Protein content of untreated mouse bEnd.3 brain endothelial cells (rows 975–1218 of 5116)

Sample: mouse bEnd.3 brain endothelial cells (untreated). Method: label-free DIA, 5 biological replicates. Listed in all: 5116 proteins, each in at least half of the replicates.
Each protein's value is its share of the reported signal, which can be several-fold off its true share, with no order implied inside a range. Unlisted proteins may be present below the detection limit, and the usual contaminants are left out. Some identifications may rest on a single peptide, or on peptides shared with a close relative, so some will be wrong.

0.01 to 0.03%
Gene name	Description
Aacs	Acetoacetyl-CoA synthetase
Abcf2	ATP-binding cassette sub-family F member 2
Acaa2	3-ketoacyl-CoA thiolase, mitochondrial
Acad9	Complex I assembly factor ACAD9, mitochondrial
Acp1	Low molecular weight phosphotyrosine protein phosphatase
Actl6a	Actin-like protein 6A
Agk	Acylglycerol kinase, mitochondrial
Aimp1	Aminoacyl tRNA synthase complex-interacting multifunctional protein 1
Anp32e	Acidic leucine-rich nuclear phosphoprotein 32 family member E
Arf4	ADP-ribosylation factor 4
Arhgdib	Rho GDP-dissociation inhibitor 2
Arhgef1	Rho guanine nucleotide exchange factor 1
Arhgef2	Rho guanine nucleotide exchange factor 2
Arl1	ADP-ribosylation factor-like protein 1
Arl3	ADP-ribosylation factor-like protein 3
Armc10	Armadillo repeat-containing protein 10
Asph	Aspartyl/asparaginyl beta-hydroxylase
Atad3a	ATPase family AAA domain-containing protein 3A
Atp5f1e	ATP synthase F(1) complex subunit epsilon, mitochondrial
Atp5pb	ATP synthase peripheral stalk subunit b, mitochondrial
Atp5pf	ATP synthase peripheral stalk subunit F6, mitochondrial
Atp6v1a	V-type proton ATPase catalytic subunit A
Atp6v1f	V-type proton ATPase subunit F
Atp6v1g1	V-type proton ATPase subunit G 1
Atp6v1h	V-type proton ATPase subunit H
Atxn2l	Ataxin-2-like protein
Bcam	Basal cell adhesion molecule
Bclaf1	Bcl-2-associated transcription factor 1
Blvrb	Flavin reductase (NADPH)
Bola2	BolA-like protein 2
Caprin1	Caprin-1
Casp3	Caspase-3
Cav2	Caveolin-2
Cbr1	Carbonyl reductase [NADPH] 1
Cd38	ADP-ribosyl cyclase/cyclic ADP-ribose hydrolase 1
Cdipt	CDP-diacylglycerol--inositol 3-phosphatidyltransferase
Cdk1	Cyclin-dependent kinase 1
Cdk4	Cyclin-dependent kinase 4
Cdv3	Protein CDV3
Chchd3	MICOS complex subunit Mic19
Chd4	Chromodomain-helicase-DNA-binding protein 4
Chmp4b	Charged multivesicular body protein 4b
Chmp5	Charged multivesicular body protein 5
Chordc1	Cysteine and histidine-rich domain-containing protein 1
Ciapin1	Anamorsin
Ckap5	Cytoskeleton-associated protein 5
Clip2	CAP-Gly domain-containing linker protein 2
Cnpy4	Protein canopy homolog 4
Col4a1	Collagen alpha-1(IV) chain
Cope	Coatomer subunit epsilon
Cops6	COP9 signalosome complex subunit 6
Cops7a	COP9 signalosome complex subunit 7a
Cox5a	Cytochrome c oxidase subunit 5A, mitochondrial
Cox7a2	Cytochrome c oxidase subunit 7A2, mitochondrial
Cyc1	Cytochrome c1, heme protein, mitochondrial
Dbnl	Drebrin-like protein
Dhx9	ATP-dependent RNA helicase A
Dnpep	Aspartyl aminopeptidase
Dock6	Dedicator of cytokinesis protein 6
Dr1	Protein Dr1
Drg2	Developmentally-regulated GTP-binding protein 2
Dusp3	Dual specificity protein phosphatase 3
Dync1li2	Cytoplasmic dynein 1 light intermediate chain 2
Dynll1	Dynein light chain 1, cytoplasmic
Echs1	Enoyl-CoA hydratase, mitochondrial
Edc4	Enhancer of mRNA-decapping protein 4
Eif3i	Eukaryotic translation initiation factor 3 subunit I
Eif3j2	Eukaryotic translation initiation factor 3 subunit J-B
Eif3k	Eukaryotic translation initiation factor 3 subunit K
Eif3m	Eukaryotic translation initiation factor 3 subunit M
Eif4a3	Eukaryotic initiation factor 4A-III
Eif4e	Eukaryotic translation initiation factor 4E
Eif4g3	Eukaryotic translation initiation factor 4 gamma 3
Eif5	Eukaryotic translation initiation factor 5
Epb41l2	Band 4.1-like protein 2
FAM120A	Constitutive coactivator of PPAR-gamma-like protein 1
Far1	Fatty acyl-CoA reductase 1
Farsa	Phenylalanine--tRNA ligase alpha subunit
Fbln5	Fibulin-5
Fermt2	Fermitin family homolog 2
Fhl3	Four and a half LIM domains protein 3
Fis1	Mitochondrial fission 1 protein
Fkbp2	Peptidyl-prolyl cis-trans isomerase FKBP2
Fkbp4	Peptidyl-prolyl cis-trans isomerase FKBP4
Fxr2	RNA-binding protein FXR2
Gclm	Glutamate--cysteine ligase regulatory subunit
Gde1	Glycerophosphodiester phosphodiesterase 1
Gemin2	Gem-associated protein 2
Gfus	GDP-L-fucose synthase
Glg1	Golgi apparatus protein 1
Gng12	Guanine nucleotide-binding protein G(I)/G(S)/G(O) subunit gamma-12
Gnl1	Guanine nucleotide-binding protein-like 1
Gns	N-acetylglucosamine-6-sulfatase
Gopc	Golgi-associated PDZ and coiled-coil motif-containing protein
H1-1	Histone H1.1
Hcfc1	Host cell factor 1
Hmgn5	High mobility group nucleosome-binding domain-containing protein 5
Hnrnpul1	Heterogeneous nuclear ribonucleoprotein U-like protein 1
Hook3	Protein Hook homolog 3
Hp1bp3	Heterochromatin protein 1-binding protein 3
Hpcal1	Hippocalcin-like protein 1
Hspa14	Heat shock 70 kDa protein 14
Idh3g	Isocitrate dehydrogenase [NAD] subunit gamma 1, mitochondrial
Ifitm2	Interferon-induced transmembrane protein 2
Ilk	Scaffold protein ILK
Itpa	Inosine triphosphate pyrophosphatase
Ivd	Isovaleryl-CoA dehydrogenase, mitochondrial
Jpt2	Jupiter microtubule associated homolog 2
Khdrbs1	KH domain-containing, RNA-binding, signal transduction-associated protein 1
Kpna1	Importin subunit alpha-5
Lman1	Protein ERGIC-53
Macf1	Microtubule-actin cross-linking factor 1, isoforms 1/2/3/4
Man2a1	Alpha-mannosidase 2
Map1b	Microtubule-associated protein 1B
Map1s	Microtubule-associated protein 1S
Map2k1	Dual specificity mitogen-activated protein kinase kinase 1
Mbd3	Methyl-CpG-binding domain protein 3
Mcm2	DNA replication licensing factor MCM2
Mcm4	DNA replication licensing factor MCM4
Mcm7	DNA replication licensing factor MCM7
Metap2	Methionine aminopeptidase 2
Mob1a	MOB kinase activator 1A
Mov10	Putative helicase MOV-10
Mpp1	55 kDa erythrocyte membrane protein
Mtarc2	Mitochondrial amidoxime reducing component 2
Mtdh	Protein LYRIC
Myef2	Myelin expression factor 2
Myg1	MYG1 exonuclease
Myh14	Myosin-14
Naa15	N-alpha-acetyltransferase 15, NatA auxiliary subunit
Nampt	Nicotinamide phosphoribosyltransferase
Nckap1	Nck-associated protein 1
Nectin2	Nectin-2
Nit2	Omega-amidase NIT2
Nmt1	Glycylpeptide N-tetradecanoyltransferase 1
Nop56	Nucleolar protein 56
Npepps	Puromycin-sensitive aminopeptidase
Nsf	Vesicle-fusing ATPase
Nsun2	RNA cytosine C(5)-methyltransferase NSUN2
Nucb1	Nucleobindin-1
Nudc	Nuclear migration protein nudC
Nudcd2	NudC domain-containing protein 2
Nudt21	Cleavage and polyadenylation specificity factor subunit 5
Oxsr1	Serine/threonine-protein kinase OSR1
Pcmt1	Protein-L-isoaspartate(D-aspartate) O-methyltransferase
Pdcd4	Programmed cell death protein 4
Pdxdc1	Pyridoxal-dependent decarboxylase domain-containing protein 1
Pfas	Phosphoribosylformylglycinamidine synthase
Pgm1	Phosphoglucomutase-1
Pgp	Glycerol-3-phosphate phosphatase
Pgrmc2	Membrane-associated progesterone receptor component 2
Plaa	Phospholipase A-2-activating protein
Plpbp	Pyridoxal phosphate homeostasis protein
Pmpcb	Mitochondrial-processing peptidase subunit beta
Poglut3	Protein O-glucosyltransferase 3
Ppp1r11	E3 ubiquitin-protein ligase PPP1R11
Ppp1r12c	Protein phosphatase 1 regulatory subunit 12C
Ppp1r7	Protein phosphatase 1 regulatory subunit 7
Prpf8	Pre-mRNA-processing-splicing factor 8
Psip1	PC4 and SFRS1-interacting protein
Psmd4	26S proteasome non-ATPase regulatory subunit 4
Psme2	Proteasome activator complex subunit 2
Pter	N-acetyltaurine hydrolase
Ptk2	Focal adhesion kinase 1
Ptrh2	Peptidyl-tRNA hydrolase 2, mitochondrial
Purb	Transcriptional regulator protein Pur-beta
Pycr2	Pyrroline-5-carboxylate reductase 2
Pycr3	Pyrroline-5-carboxylate reductase 3
Q91V76	Ester hydrolase C11orf54 homolog
Rabep2	Rab GTPase-binding effector protein 2
Rangap1	Ran GTPase-activating protein 1
Rap1b	Ras-related protein Rap-1b
Rhoa	Transforming protein RhoA
Rnf213	E3 ubiquitin-protein ligase RNF213
Rpl22l1	Ribosomal protein eL22-like 1
Rpl36a	Large ribosomal subunit protein eL42
Rpl37a	Large ribosomal subunit protein eL43
Rprd1b	Regulation of nuclear pre-mRNA domain-containing protein 1B
Rras	Ras-related protein R-Ras
Rtn3	Reticulon-3
RTRAF	RNA transcription, translation and transport factor protein
Samm50	Sorting and assembly machinery component 50 homolog
Sap18	Histone deacetylase complex subunit SAP18
Scarb2	Lysosome membrane protein 2
Scfd1	Sec1 family domain-containing protein 1
Scin	Scinderin
Sdha	Succinate dehydrogenase [ubiquinone] flavoprotein subunit, mitochondrial
Sec11a	Signal peptidase complex catalytic subunit SEC11A
Sec13	Protein SEC13 homolog
Sec23b	Protein transport protein Sec23B
Sec61a1	Protein transport protein Sec61 subunit alpha isoform 1
Sf1	Splicing factor 1
Sh3gl1	Endophilin-A2
Shank3	SH3 and multiple ankyrin repeat domains protein 3
Sipa1	Signal-induced proliferation-associated protein 1
Slc3a2	Amino acid transporter heavy chain SLC3A2
Slfn5	Schlafen family member 5
Slk	STE20-like serine/threonine-protein kinase
Snrpa1	U2 small nuclear ribonucleoprotein A'
Snrpe	Small nuclear ribonucleoprotein E
Snrpg	Small nuclear ribonucleoprotein G
Snx1	Sorting nexin-1
Snx12	Sorting nexin-12
Spag9	C-Jun-amino-terminal kinase-interacting protein 4
Srp14	Signal recognition particle 14 kDa protein
Srp68	Signal recognition particle subunit SRP68
Srprb	Signal recognition particle receptor subunit beta
Srrm2	Serine/arginine repetitive matrix protein 2
Srrt	Serrate RNA effector molecule homolog
Srsf6	Serine/arginine-rich splicing factor 6
Ssr3	Translocon-associated protein subunit gamma
Strap	Serine-threonine kinase receptor-associated protein
Stt3b	Dolichyl-diphosphooligosaccharide--protein glycosyltransferase subunit STT3B
Stx12	Syntaxin-12
Supt16h	FACT complex subunit SPT16
Tbca	Tubulin-specific chaperone A
Tbcb	Tubulin-folding cofactor B
Tcea1	Transcription elongation factor A protein 1
Thrap3	Thyroid hormone receptor-associated protein 3
Timm50	Mitochondrial import inner membrane translocase subunit TIM50
Timm8a1	Mitochondrial import inner membrane translocase subunit Tim8 A
Tm9sf2	Transmembrane 9 superfamily member 2
Tmem14c	Transmembrane protein 14C
Tmod3	Tropomodulin-3
Tomm20	Mitochondrial import receptor subunit TOM20 homolog
Tomm34	Mitochondrial import receptor subunit TOM34
Tomm40	Mitochondrial import receptor subunit TOM40 homolog
Top1	DNA topoisomerase 1
Tpm2	Tropomyosin beta chain
Tpp1	Tripeptidyl-peptidase 1
Ttll12	Tubulin--tyrosine ligase-like protein 12
Txndc12	Thioredoxin domain-containing protein 12
Txndc5	Thioredoxin domain-containing protein 5
Ubap2l	Ubiquitin-associated protein 2-like
Ube2d1	Ubiquitin-conjugating enzyme E2 D1
Uqcrfs1	Cytochrome b-c1 complex subunit Rieske, mitochondrial
Uqcrh	Cytochrome b-c1 complex subunit 6, mitochondrial
Uso1	General vesicular transport factor p115
Usp9x	Ubiquitin carboxyl-terminal hydrolase 9X
Vdac3	Non-selective voltage-gated ion channel VDAC3
Wasf2	Actin-binding protein WASF2
Ybx3	Y-box-binding protein 3
Ykt6	Synaptobrevin homolog YKT6
Znf207	BUB3-interacting and GLEBS motif-containing protein ZNF207